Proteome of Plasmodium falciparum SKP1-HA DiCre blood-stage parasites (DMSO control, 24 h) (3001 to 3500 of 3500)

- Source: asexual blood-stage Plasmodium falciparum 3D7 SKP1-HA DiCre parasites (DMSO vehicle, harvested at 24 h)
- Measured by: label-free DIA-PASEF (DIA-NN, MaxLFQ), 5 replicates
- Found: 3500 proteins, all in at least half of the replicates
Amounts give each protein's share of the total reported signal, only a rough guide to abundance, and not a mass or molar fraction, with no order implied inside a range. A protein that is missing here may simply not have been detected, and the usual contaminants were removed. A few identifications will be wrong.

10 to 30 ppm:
- COQ4 – Ubiquinone biosynthesis protein COQ4 homolog, mitochondrial
- GCalpha – Guanylate cyclase alpha
- HO – Divergent heme oxygenase-like protein
- PF14_0089 – Uncharacterized protein PF3D7_1409200
- PF3D7_0103100 – Vacuolar protein sorting-associated protein 51, putative
- PF3D7_0107900 – S1 motif domain-containing protein
- PF3D7_0109850 – dolichol kinase
- PF3D7_0110200 – Sulfhydryl oxidase
- PF3D7_0115600 – Rifin
- PF3D7_0203200 – Uncharacterized protein
- PF3D7_0205800 – PH domain-containing protein, putative
- PF3D7_0206200 – Pantothenate transporter
- PF3D7_0208400 – Phosphatase
- PF3D7_0209600 – Transporter, putative
- PF3D7_0213300 – Uncharacterized protein
- PF3D7_0215100 – RING-type E3 ubiquitin transferase
- PF3D7_0219100 – Saccharopine dehydrogenase, putative
- PF3D7_0219700 – Plasmodium RESA N-terminal domain-containing protein
- PF3D7_0302600 – ABC transporter B family member 4, putative
- PF3D7_0303400 – Palmitoyltransferase
- PF3D7_0303800 – RBR-type E3 ubiquitin transferase
- PF3D7_0309200 – Aurora kinase
- PF3D7_0310000 – 50S ribosomal protein L9, apicoplast, putative
- PF3D7_0316200 – Uncharacterized protein
- PF3D7_0316400 – CS domain-containing protein
- PF3D7_0318500 – Uncharacterized protein
- PF3D7_0319100 – E3 ubiquitin-protein ligase RBX1, putative
- PF3D7_0321700 – Uncharacterized protein
- PF3D7_0401600.2 – Rifin
- PF3D7_0408400 – Uncharacterized protein
- PF3D7_0409000 – Uncharacterized protein
- PF3D7_0422200 – Erythrocyte membrane-associated antigen
- PF3D7_0422800 – Serpentine receptor, putative
- PF3D7_0503000 – Large ribosomal subunit protein bL28c
- PF3D7_0514300 – aspartate--tRNA ligase
- PF3D7_0516600 – Translation initiation factor IF-2, chloroplastic
- PF3D7_0522400 – Chorein N-terminal domain-containing protein
- PF3D7_0525500 – WD repeat-containing protein, putative
- PF3D7_0525600 – RNA methyltransferase, putative
- PF3D7_0530000 – Uncharacterized protein
- PF3D7_0531200 – Ribosomal protein S16, mitochondrial, putative
- PF3D7_0602000 – Zinc finger protein, putative
- PF3D7_0604700 – Glyoxalase I-like protein GILP
- PF3D7_0607900 – Uncharacterized protein
- PF3D7_0610000 – 50S ribosomal protein L19, chloroplastic
- PF3D7_0615900 – Protein phosphatase, putative
- PF3D7_0618100 – Uncharacterized protein
- PF3D7_0618900.1 – Phosphatidylinositol N-acetylglucosaminyltransferase subunit GPI1
- PF3D7_0619300 – Uncharacterized protein
- PF3D7_0620300 – Uncharacterized protein
- PF3D7_0622400 – Uncharacterized protein
- PF3D7_0709400 – Cg7 protein
- PF3D7_0714300 – protein S-acyltransferase
- PF3D7_0715300 – Calcium/calmodulin-dependent protein kinase, putative
- PF3D7_0719500 – LEM3/CDC50 family protein, putative
- PF3D7_0721200 – Uncharacterized protein
- PF3D7_0722000 – RanBP2-type domain-containing protein
- PF3D7_0726300 – DNA mismatch repair protein PMS1, putative
- PF3D7_0731200 – Uncharacterized protein
- PF3D7_0802900 – Uncharacterized protein
- PF3D7_0805400 – N-acetyltransferase, GNAT family, putative
- PF3D7_0807100 – DNA helicase PSH3
- PF3D7_0809600 – separase
- PF3D7_0811100 – Mitochondrial carrier protein, putative
- PF3D7_0815000 – Selenoprotein
- PF3D7_0818600 – BEM46-like protein, putative
- PF3D7_0822000 – Large ribosomal subunit protein uL4m
- PF3D7_0829400 – Prolyl 4-hydroxylase subunit alpha, putative
- PF3D7_0830900 – Plasmodium RESA N-terminal domain-containing protein
- PF3D7_0831200 – DnaJ protein, putative
- PF3D7_0902200 – non-specific serine/threonine protein kinase
- PF3D7_0907500 – Stripes inner membrane complex protein
- PF3D7_0908300.2 – THH1/TOM1/TOM3 domain-containing protein
- PF3D7_0911100 – START domain-containing protein
- PF3D7_0914500 – Uncharacterized protein
- PF3D7_0916000 – Major facilitator superfamily domain-containing protein, putative
- PF3D7_0917100 – DNA-(apurinic or apyrimidinic site) lyase
- PF3D7_0921700 – Uncharacterized protein
- PF3D7_0926500 – Tetratricopeptide repeat protein, putative
- PF3D7_0927200 – Zinc finger protein, putative
- PF3D7_0928300 – Uncharacterized protein
- PF3D7_0935400 – Gametocyte development protein 1
- PF3D7_0935600 – Gametocytogenesis-implicated protein
- PF3D7_1001800 – Plasmodium RESA N-terminal domain-containing protein
- PF3D7_1005900 – UOS2 protein
- PF3D7_1007400 – Uncharacterized protein
- PF3D7_1008500 – Protein GPR89, putative
- PF3D7_1012100 – Uncharacterized protein
- PF3D7_1012200 – Rhoptry associated adhesin
- PF3D7_1015700.1 – Tubulin binding cofactor c, putative
- PF3D7_1018900 – Uncharacterized protein
- PF3D7_1028200 – RING zinc finger protein, putative
- PF3D7_1032300 – Uncharacterized protein
- PF3D7_1032600 – DUF155 domain-containing protein
- PF3D7_1033000 – Heptatricopeptide repeat-containing protein HPR1, putative
- PF3D7_1033900 – Ubiquitin-conjugating enzyme E2, putative
- PF3D7_1034500 – Uncharacterized protein
- PF3D7_1035400 – Merozoite surface protein 3
- PF3D7_1102600 – Pv-fam-d protein
- PF3D7_1106600 – DEAD/DEAH box helicase, putative
- PF3D7_1114400 – RAP protein, putative
- PF3D7_1117800 – DNA mismatch repair protein MLH
- PF3D7_1120900 – Heat shock factor-binding protein 1
- PF3D7_1122000 – Uncharacterized protein
- PF3D7_1123600 – RAP protein, putative
- PF3D7_1126600 – Steryl ester hydrolase, putative
- PF3D7_1134300 – Uncharacterized protein
- PF3D7_1143100 – AP2 domain transcription factor AP2-O, putative
- PF3D7_1145200 – Serine/threonine protein kinase, putative
- PF3D7_1203300 – TBCC domain-containing protein, putative
- PF3D7_1204600 – Cytidine deaminase, putative
- PF3D7_1208400 – Amino acid transporter, putative
- PF3D7_1217700 – Uncharacterized protein
- PF3D7_1221700 – FbpA domain protein, putative
- PF3D7_1221800 – Uncharacterized protein
- PF3D7_1223600 – Uncharacterized protein PF3D7_1223600
- PF3D7_1224700 – Uncharacterized protein
- PF3D7_1227400 – Poly(A) RNA polymerase mitochondrial-like central palm domain-containing protein
- PF3D7_1230600 – Sun-family protein, putative
- PF3D7_1238900 – Protein kinase 2
- PF3D7_1242000 – Sulfhydryl oxidase
- PF3D7_1245400 – 50S ribosomal protein L3, mitochondrial, putative
- PF3D7_1245500 – Uncharacterized protein
- PF3D7_1246500 – Methyltransferase, putative
- PF3D7_1251600 – Uncharacterized protein
- PF3D7_1252300 – Uncharacterized protein
- PF3D7_1303600 – Uncharacterized protein
- PF3D7_1303700 – Tetratricopeptide repeat protein, putative
- PF3D7_1308500 – Uncharacterized protein
- PF3D7_1309000 – Uncharacterized protein
- PF3D7_1309600 – rRNA methyltransferase 2, mitochondrial
- PF3D7_1314300 – MACRO domain-containing protein, putative
- PF3D7_1314400 – Uncharacterized protein
- PF3D7_1315200 – Heptatricopeptide repeat-containing protein, putative
- PF3D7_1323300 – N-alpha-acetyltransferase 40
- PF3D7_1324600 – Uncharacterized protein
- PF3D7_1326500 – Uncharacterized protein
- PF3D7_1326600 – Uncharacterized protein
- PF3D7_1336400 – RanBPM and CLTH-like protein, putative
- PF3D7_1338600 – Uncharacterized protein
- PF3D7_1340100 – Ribosomal RNA-processing protein 42
- PF3D7_1341600 – Mannosyltransferase
- PF3D7_1343400 – DNA repair protein RAD5, putative
- PF3D7_1361500.1 – PH domain-containing protein, putative
- PF3D7_1361700 – Cytochrome c oxidase subunit 2, putative
- PF3D7_1363700 – indole-3-glycerol-phosphate synthase
- PF3D7_1402800 – Uncharacterized protein
- PF3D7_1417100 – HRDC domain-containing protein
- PF3D7_1427100 – Lipase, putative
- PF3D7_1428500 – Protein kinase, putative
- PF3D7_1429500 – Diphthamide biosynthesis protein 2, putative
- PF3D7_1430900 – Cytochrome c oxidase polypeptide II
- PF3D7_1431200 – OST-HTH associated domain protein, putative
- PF3D7_1431500 – Mitogen-activated protein kinase
- PF3D7_1435300 – glutamate synthase (NADH)
- PF3D7_1435800 – GTPase Era, putative
- PF3D7_1436100 – Potassium channel domain-containing protein
- PF3D7_1436700 – Uncharacterized protein
- PF3D7_1439500 – Oocyst rupture protein 2, putative
- PF3D7_1440000 – Uncharacterized protein
- PF3D7_1440400 – Zinc finger protein, putative
- PF3D7_1443000 – Serine/threonine protein kinase
- PF3D7_1445000 – Prolyl hydroxylase-like protein, putative
- PF3D7_1445300 – Small ribosomal subunit protein mS29
- PF3D7_1448700 – HSP20-like chaperone, putative
- PF3D7_1449900 – Uncharacterized protein
- PF3D7_1450600 – S-adenosylmethionine-dependent methyltransferase, putative
- PF3D7_1453200 – Uncharacterized protein
- PF3D7_1454100 – tRNA-intron lyase
- PF3D7_1456200 – t-SNARE coiled-coil homology domain-containing protein
- PF3D7_1458500 – Spindle assembly abnormal protein 4, putative
- PF3D7_1459300 – OPA3-like protein, putative
- PF3D7_1466200 – Early gametocyte enriched phosphoprotein EGXP
- PF3D7_1468200 – Telomere length and silencing protein 1, putative
- PF3D7_1478100 – Uncharacterized protein
- Q8I465
- VPS60 – Putative vacuolar protein sorting-associated protein 60

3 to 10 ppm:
- C6KSN4
- coxI – Cytochrome b
- eIK1 – Eukaryotic translation initiation factor 2-alpha kinase 1
- FNR – Ferredoxin--NADP reductase, apicoplast
- HDP – Heme ligase
- IscU – Iron-sulfur cluster assembly protein IscU
- IspF – 2-C-methyl-D-erythritol 2,4-cyclodiphosphate synthase, apicoplast
- MIT1 – Mitochondrial inner membrane magnesium transporter MIT1
- NifU – NifU-like scaffold protein
- PF3D7_0101800 – Stevor
- PF3D7_0103500 – Uncharacterized protein
- PF3D7_0103600 – ATP-dependent RNA helicase
- PF3D7_0105400.2 – Uncharacterized protein
- PF3D7_0105500 – Uncharacterized protein
- PF3D7_0107700 – Dolichyl-diphosphooligosaccharide--protein glycosyltransferase subunit OST3/OST6, putative
- PF3D7_0109300 – Elongation of fatty acids protein
- PF3D7_0109700 – rRNA biogenesis protein RRP36
- PF3D7_0111000 – Kinesin-like protein KIN-8B
- PF3D7_0208300 – Uncharacterized protein
- PF3D7_0209700 – RING zinc finger protein, putative
- PF3D7_0210800 – Uncharacterized protein
- PF3D7_0212700 – SRR1-like protein
- PF3D7_0213400 – mitogen-activated protein kinase kinase
- PF3D7_0214300 – Uncharacterized protein
- PF3D7_0214700 – Uncharacterized protein
- PF3D7_0216300 – Uncharacterized protein
- PF3D7_0219500 – Pseudouridine synthase, putative
- PF3D7_0219800 – Plasmodium RESA N-terminal domain-containing protein
- PF3D7_0220500 – Uncharacterized protein
- PF3D7_0220700 – Exported protein (Hyp9)
- PF3D7_0301900 – Uncharacterized protein
- PF3D7_0307600 – Uncharacterized protein
- PF3D7_0313200 – Uncharacterized protein
- PF3D7_0313700.1 – Fusion protein
- PF3D7_0314200 – Uncharacterized protein
- PF3D7_0315500 – Large ribosomal subunit protein uL29m
- PF3D7_0323200 – Uncharacterized protein
- PF3D7_0403900 – SET domain protein, putative
- PF3D7_0406800 – Ribosomal protein L25, putative
- PF3D7_0407100 – Methyltransferase, putative
- PF3D7_0410000 – Erythrocyte vesicle protein 1
- PF3D7_0411300 – Uncharacterized protein
- PF3D7_0411800 – Uncharacterized protein
- PF3D7_0414100 – Uncharacterized protein
- PF3D7_0414200.1 – Calmodulin
- PF3D7_0418400 – LSM domain-containing protein
- PF3D7_0422900 – Methyltransferase, putative
- PF3D7_0424700 – Serine/threonine protein kinase, FIKK family
- PF3D7_0501400 – Interspersed repeat antigen
- PF3D7_0502700 – Uncharacterized protein
- PF3D7_0502800 – DnaJ protein, putative
- PF3D7_0508100 – SET domain protein, putative
- PF3D7_0508200 – Longevity-assurance (LAG1) protein, putative
- PF3D7_0508600 – Uncharacterized protein
- PF3D7_0513400 – GTP-binding protein, putative
- PF3D7_0514800 – Kinase
- PF3D7_0515100 – Rhomboid protease ROM9
- PF3D7_0521200 – Uncharacterized protein
- PF3D7_0521300 – Zinc finger protein, putative
- PF3D7_0521500 – Ribosomal large subunit pseudouridylate synthase, putative
- PF3D7_0521800 – AFG1-like ATPase, putative
- PF3D7_0523600 – GINS subunit domain-containing protein
- PF3D7_0523700 – RAP domain-containing protein
- PF3D7_0525300 – Uncharacterized protein
- PF3D7_0529700 – Heptatricopeptide repeat-containing protein, putative
- PF3D7_0530300 – Uncharacterized protein
- PF3D7_0530400 – Uncharacterized protein
- PF3D7_0532600 – Uncharacterized protein
- PF3D7_0601600 – Tetratricopeptide repeat protein, putative
- PF3D7_0604800 – RAP protein, putative
- PF3D7_0608200 – Uncharacterized protein
- PF3D7_0608300 – Heptatricopeptide repeat-containing protein, putative
- PF3D7_0608600 – Uncharacterized protein
- PF3D7_0611200 – AP2 domain transcription factor, putative
- PF3D7_0613600 – Uncharacterized protein
- PF3D7_0619800 – Uncharacterized protein
- PF3D7_0621000 – RNA polymerase sigma-70 region 3 domain-containing protein
- PF3D7_0622300 – Vacuolar transporter chaperone, putative
- PF3D7_0623700 – ATP-dependent RNA helicase SUV3, putative
- PF3D7_0624100 – Uncharacterized protein
- PF3D7_0625200 – Uncharacterized protein
- PF3D7_0625800 – Uncharacterized protein
- PF3D7_0628900 – RAP protein, putative
- PF3D7_0630100 – Uncharacterized protein
- PF3D7_0630400 – Uncharacterized protein
- PF3D7_0702000 – Uncharacterized protein
- PF3D7_0702200 – Lysophospholipase, putative
- PF3D7_0704900 – Peptide chain release factor 2
- PF3D7_0706300 – Uncharacterized protein
- PF3D7_0708700 – Cg8 protein
- PF3D7_0709200 – Glutaredoxin-like protein
- PF3D7_0710900 – 50S ribosomal protein L1, mitochondrial, putative
- PF3D7_0711200 – Uncharacterized protein
- PF3D7_0713600 – Mitochondrial ribosomal protein S5, putative
- PF3D7_0716400 – Transcription initiation factor IIA subunit 1, putative
- PF3D7_0717200 – Uncharacterized protein
- PF3D7_0721700 – Secreted ookinete protein, putative
- PF3D7_0722300 – Ubiquitin carboxyl-terminal hydrolase, putative
- PF3D7_0723700 – Metallo-hydrolase/oxidoreductase, putative
- PF3D7_0726700 – Uncharacterized protein
- PF3D7_0728300 – Uncharacterized protein
- PF3D7_0728400.1 – FAD assembly factor SdhE
- PF3D7_0728600 – RING zinc finger protein, putative
- PF3D7_0730000 – Uncharacterized protein
- PF3D7_0805900 – Protein FRA10AC1
- PF3D7_0806100 – Uncharacterized protein
- PF3D7_0806900 – Uncharacterized protein
- PF3D7_0808900 – Rifin
- PF3D7_0809400 – Uncharacterized protein
- PF3D7_0813700 – ABC transporter F family member 1
- PF3D7_0814100 – Uncharacterized protein
- PF3D7_0814500 – Uncharacterized protein
- PF3D7_0815100 – Heptatricopeptide repeat and RAP domain-containing protein, putative
- PF3D7_0820100 – RNA-binding protein, putative
- PF3D7_0820400 – RAP domain-containing protein
- PF3D7_0820800 – Uncharacterized protein
- PF3D7_0821100 – Protein kinase 1
- PF3D7_0825200 – Translation initiation factor IF-3
- PF3D7_0826900 – Uncharacterized protein
- PF3D7_0827500 – Ribosomal protein L21, apicoplast, putative
- PF3D7_0828200 – leucine--tRNA ligase
- PF3D7_0902100 – non-specific serine/threonine protein kinase
- PF3D7_0902300 – non-specific serine/threonine protein kinase
- PF3D7_0905300 – Dynein heavy chain, putative
- PF3D7_0905500 – Uncharacterized protein
- PF3D7_0906890 – Uncharacterized protein
- PF3D7_0907100 – Telomere length regulation protein conserved domain-containing protein
- PF3D7_0908100 – Apicoplast integral membrane protein, putative
- PF3D7_0908400 – Uncharacterized protein
- PF3D7_0908700 – tRNA pseudouridine synthase
- PF3D7_0914800 – GINS complex subunit Psf3, putative
- PF3D7_0918100 – Cytochrome b5-like heme/steroid binding protein, putative
- PF3D7_0920200 – NudC domain-containing protein 1
- PF3D7_0920600 – Heptatricopeptide repeat-containing protein
- PF3D7_0922900 – 3-oxoacyl-[acyl-carrier-protein] reductase
- PF3D7_0924500 – Uncharacterized protein
- PF3D7_0925400 – Serine/threonine-protein phosphatase
- PF3D7_0926800 – Coiled-coil domain-containing protein 52
- PF3D7_0926900 – Replication termination factor, putative
- PF3D7_0928000.1 – Cytochrome c oxidase subunit 6B, putative
- PF3D7_0929100 – Uncharacterized protein
- PF3D7_0929300 – Uncharacterized protein
- PF3D7_0930100 – Heptatricopeptide repeat-containing protein, putative
- PF3D7_0931200 – Selenoprotein
- PF3D7_0934000 – histidine--tRNA ligase
- PF3D7_0934200 – Uncharacterized protein
- PF3D7_0935500 – Plasmodium RESA N-terminal domain-containing protein
- PF3D7_0936100 – Early transcribed membrane protein
- PF3D7_1001300 – Plasmodium RESA N-terminal domain-containing protein
- PF3D7_1002500 – thiol oxidase
- PF3D7_1002600 – Uncharacterized protein
- PF3D7_1002800 – DnaJ protein, putative
- PF3D7_1004900 – Uncharacterized protein
- PF3D7_1005000 – methionine--tRNA ligase
- PF3D7_1011500 – Uncharacterized protein
- PF3D7_1012000 – RING zinc finger protein, putative
- PF3D7_1013000 – RING-type E3 ubiquitin transferase
- PF3D7_1016000 – Uncharacterized protein
- PF3D7_1018000 – tRNA pseudouridine(55) synthase
- PF3D7_1018800 – DUF155 domain-containing protein
- PF3D7_1021000 – Uncharacterized protein
- PF3D7_1022200 – Uncharacterized protein
- PF3D7_1023400 – HORMA domain protein, putative
- PF3D7_1024700 – Uncharacterized protein
- PF3D7_1029100.1 – Uncharacterized protein
- PF3D7_1030200 – Claudin-like apicomplexan microneme protein, putative
- PF3D7_1030300 – Uncharacterized protein
- PF3D7_1030700 – RNA methyltransferase, putative
- PF3D7_1030800 – Calmodulin
- PF3D7_1031100 – Uncharacterized protein
- PF3D7_1031700 – Protein phosphatase inhibitor 3
- PF3D7_1032400 – Phosphatidylinositol N-acetylglucosaminyltransferase subunit A, putative
- PF3D7_1034200 – Ribosomal protein L27, putative
- PF3D7_1036000 – Merozoite surface protein 11
- PF3D7_1036600.1 – Uncharacterized protein
- PF3D7_1106300 – Exonuclease, putative
- PF3D7_1106400 – Uncharacterized protein
- PF3D7_1111800 – Peptidyl-prolyl cis-trans isomerase, putative
- PF3D7_1113500 – GTP-binding protein, putative
- PF3D7_1117400 – Uncharacterized protein
- PF3D7_1117600.1 – Peptidyl-tRNA hydrolase ICT1
- PF3D7_1121200 – Uncharacterized protein
- PF3D7_1125300 – DNA-directed RNA polymerase
- PF3D7_1126300.1 – DnaJ protein, putative
- PF3D7_1130900 – Uncharacterized protein
- PF3D7_1133300 – LEM3/CDC50 family protein, putative
- PF3D7_1133700 – FHA domain-containing protein, putative
- PF3D7_1134400 – Uncharacterized protein
- PF3D7_1137500 – Apicoplast ribosomal protein S14p/S29e, putative
- PF3D7_1149100.2 – Uncharacterized protein
- PF3D7_1149600 – DnaJ protein, putative
- PF3D7_1200500 – Rifin
- PF3D7_1201200 – Plasmodium RESA N-terminal domain-containing protein
- PF3D7_1202400 – Peptidyl-prolyl cis-trans isomerase
- PF3D7_1203600 – Holocytochrome c-type synthase
- PF3D7_1204500 – Uncharacterized protein
- PF3D7_1204700 – Uncharacterized protein
- PF3D7_1206400 – Rhodanese like protein, putative
- PF3D7_1207900 – RAP domain-containing protein
- PF3D7_1208000 – Apicoplast ribosomal protein L29, putative
- PF3D7_1211500 – Mitochondrial ribosomal protein S18, putative
- PF3D7_1215600 – Succinate dehydrogenase assembly factor 4, mitochondrial
- PF3D7_1220500 – 18S rRNA aminocarboxypropyltransferase
- PF3D7_1221500 – Heptatricopeptide repeat-containing protein, putative
- PF3D7_1222000 – 3'-phosphate/5'-hydroxy nucleic acid ligase
- PF3D7_1224100 – Uncharacterized protein
- PF3D7_1226100 – Haloacid dehalogenase-like hydrolase, putative
- PF3D7_1227300 – Uncharacterized protein
- PF3D7_1231400 – Amino acid transporter, putative
- PF3D7_1233700 – Homocysteine S-methyltransferase, putative
- PF3D7_1239300 – Uncharacterized protein
- PF3D7_1243900 – C2 domain-containing protein
- PF3D7_1244000 – Glucose inhibited division protein a homologue, putative
- PF3D7_1248500 – Bax inhibitor 1, putative
- PF3D7_1248800 – Uncharacterized protein
- PF3D7_1251100 – Uncharacterized protein
- PF3D7_1306700 – Uncharacterized protein
- PF3D7_1308800 – Tyrosine recombinase
- PF3D7_1309800 – Myb-like domain-containing protein
- PF3D7_1310100 – Uncharacterized protein
- PF3D7_1312100 – GYF domain-containing protein, putative
- PF3D7_1312200 – Uncharacterized protein
- PF3D7_1312400 – Translation initiation factor IF-2, putative
- PF3D7_1312500 – Uncharacterized protein
- PF3D7_1313400 – ATP-dependent RNA helicase
- PF3D7_1313600 – Clu domain-containing protein
- PF3D7_1318600 – Thioredoxin domain-containing protein
- PF3D7_1322300 – BRCT domain-containing protein
- PF3D7_1324300 – Uncharacterized protein
- PF3D7_1327500 – Uncharacterized protein
- PF3D7_1330500 – CTLH domain-containing protein, putative
- PF3D7_1334300 – MSP7-like protein
- PF3D7_1334700 – MSP7-like protein
- PF3D7_1335000 – MSP7-like protein
- PF3D7_1337900 – Uncharacterized protein
- PF3D7_1339600 – Uncharacterized protein
- PF3D7_1339800 – Mitotic-spindle organizing protein 1, putative
- PF3D7_1341500 – Inner membrane complex suture component, putative
- PF3D7_1342900 – AP2 domain transcription factor, putative
- PF3D7_1343600 – UDP-N-acetylglucosamine diphosphorylase
- PF3D7_1344000 – Aminomethyltransferase, putative
- PF3D7_1345500 – Ubiquitin-conjugating enzyme E2
- PF3D7_1348900 – Uncharacterized protein
- PF3D7_1350700 – N6-adenine-specific methylase, putative
- PF3D7_1350900 – AP2 domain transcription factor AP2-O4, putative
- PF3D7_1351900 – Uncharacterized protein
- PF3D7_1354100 – Uncharacterized protein
- PF3D7_1356700 – DnaJ protein, putative
- PF3D7_1356800 – Serine/threonine protein kinase, putative
- PF3D7_1357600 – Uncharacterized protein
- PF3D7_1363000 – Uncharacterized protein
- PF3D7_1365000 – Nuclear speckle splicing regulatory protein 1 N-terminal domain-containing protein
- PF3D7_1368500 – Heptatricopeptide repeat-containing protein, putative
- PF3D7_1371500 – Uncharacterized protein
- PF3D7_1372000 – Plasmodium RESA N-terminal domain-containing protein
- PF3D7_1409100 – Aldo-keto reductase, putative
- PF3D7_1409700 – Uncharacterized protein
- PF3D7_1425800 – Uncharacterized protein
- PF3D7_1426600 – Uncharacterized protein
- PF3D7_1429000 – Protein archease-like
- PF3D7_1431000 – Mitochondrial ribosomal protein L17-2, putative
- PF3D7_1432300 – Importin N-terminal domain-containing protein
- PF3D7_1433000 – Nucleolar protein 10
- PF3D7_1435100 – Ribonuclease H2 subunit B, putative
- PF3D7_1444100 – MSP domain-containing protein
- PF3D7_1444400 – Uncharacterized protein
- PF3D7_1444700 – Shikimate dehydrogenase, putative
- PF3D7_1446300 – Uncharacterized protein
- PF3D7_1447100 – Uncharacterized protein
- PF3D7_1450200 – Uncharacterized protein
- PF3D7_1450800 – Uncharacterized protein
- PF3D7_1453400 – Gamma-tubulin complex component, putative
- PF3D7_1455100 – protein-tyrosine-phosphatase
- PF3D7_1456100 – Serine hydroxymethyltransferase
- PF3D7_1456600 – Mitochondrial ribosomal protein L28, putative
- PF3D7_1459100 – GTP-binding protein, putative
- PF3D7_1460800 – snRNA-activating protein complex subunit 3, putative
- PF3D7_1460900.2 – Apicoplast ribosomal protein S10, putative
- PF3D7_1461100 – Uncharacterized protein
- PF3D7_1464400 – Zinc finger protein, putative
- PF3D7_1468400 – Zinc finger protein, putative
- PF3D7_1469400 – Nucleoside transporter 3, putative
- PF3D7_1469500 – Uncharacterized protein
- PF3D7_1470000 – Ubiquitin-like protein ATG12
- PF3D7_1470100 – Uncharacterized protein
- PF3D7_1471300 – RAP protein, putative
- PF3D7_1474100 – Mitochondrial ribosomal protein L20, putative
- PF3D7_1474700 – Protein kinase, putative
- PF3D7_1475000 – Mediator of RNA polymerase II transcription subunit 31
- PF3D7_1476500 – Uncharacterized protein
- PF3D7_1477100 – Uncharacterized protein
- PFA0635c – Uncharacterized protein PFA0635c
- PFF0380w – Protein PFF0380w
- PFS12P – Surface protein P12p
- PPR1 – Pentatricopeptide repeat-containing protein 1, apicoplast
- PPR2 – Pentatricopeptide repeat-containing protein 2
- rpoB – DNA-directed RNA polymerase subunit beta
- SufE – Cysteine desulfuration protein SufE
- SufS – Cysteine desulfurase SufS

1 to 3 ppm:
- LipL2 – Inactive lipoate--protein ligase 2
- PF3D7_0311900 – Heptatricopeptide repeat-containing protein, putative
- PF3D7_0506700 – GTPase-activating protein, putative
- PF3D7_0512800 – Uncharacterized protein
- PF3D7_0529100 – Thioredoxin-like protein, putative
- PF3D7_0623800 – Tyrosine kinase-like protein, putative
- PF3D7_0806400 – UDP-N-acetylglucosamine transferase subunit ALG13
- PF3D7_0902500 – non-specific serine/threonine protein kinase
- PF3D7_0913900 – arginine--tRNA ligase
- PF3D7_1024900 – Uncharacterized protein
- PF3D7_1106100 – Apicoplast ribosomal protein S15, putative
- PF3D7_1124200 – Thioredoxin-like protein, putative
- PF3D7_1142000 – Heptatricopeptide repeat-containing protein, putative
- PF3D7_1146200 – Uncharacterized protein
- PF3D7_1210500 – Uncharacterized protein
- PF3D7_1228500 – RNA pseudouridylate synthase, putative
- PF3D7_1228900 – Uncharacterized protein
- PF3D7_1236900 – Uncharacterized protein
- PF3D7_1241300 – Ribosome-binding factor A, putative
- PF3D7_1319000 – Uncharacterized protein
- PF3D7_1352900 – Fam-f protein
- PF3D7_1449800 – Uncharacterized protein
- PF3D7_1476000 – Uncharacterized protein

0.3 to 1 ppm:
- PF3D7_1428700 – Heme/steroid binding domain containing protein, putative